## rnhC (Ribonuclease HIII), Staphylococcus aureus

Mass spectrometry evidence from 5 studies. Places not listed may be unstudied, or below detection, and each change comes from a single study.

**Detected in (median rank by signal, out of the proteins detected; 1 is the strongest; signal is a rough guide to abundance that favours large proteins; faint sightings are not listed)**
• cultured cells; rank 1100 of 1700 (2 studies, 1100 to 1200)

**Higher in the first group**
• Staphylococcus aureus USA300 JE2 strains grown in Mueller-Hinton broth | monensin-resistant mutant 4 vs susceptible parent strain | 1.3-fold (n=2)
• Staphylococcus aureus JE2 (MRSA) cultures grown on agar | growth in milk vs growth on bovine serum | 2.6-fold (n=5)

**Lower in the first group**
• cells of Staphylococcus aureus USA300 LAC grown in TSB | 16 h vs 3 h of growth | 1.7-fold (n=4)
• Staphylococcus aureus JE2 (MRSA) cultures grown on agar | growth on bovine serum vs growth on BHI | 3-fold (n=5)